Twist2 – Twist-related protein 2 in Mus musculus [Q9D030]

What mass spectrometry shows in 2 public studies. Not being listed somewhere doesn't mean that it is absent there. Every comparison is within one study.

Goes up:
CYLD-deficient vs wild-type, day 3 of reprogramming — mouse embryonic fibroblasts and early iPSC colonies during reprogramming with Yamanaka factors — 2x (n=3)

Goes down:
day 3 vs day 0 of reprogramming, wild-type — mouse embryonic fibroblasts and early iPSC colonies during reprogramming with Yamanaka factors — 1.9x (n=3)
day 3 vs day 0 of reprogramming, CYLD-deficient — mouse embryonic fibroblasts and early iPSC colonies during reprogramming with Yamanaka factors — 2.3x (n=3)

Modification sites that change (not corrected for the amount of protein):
S44 phosphorylation (Q9D030): HBSS starvation (1 h) vs fed DMEM, in ULK1-re-expressing cells — ULK1/ULK2 double knockout mouse embryonic fibroblasts — 1.6x higher (n=5)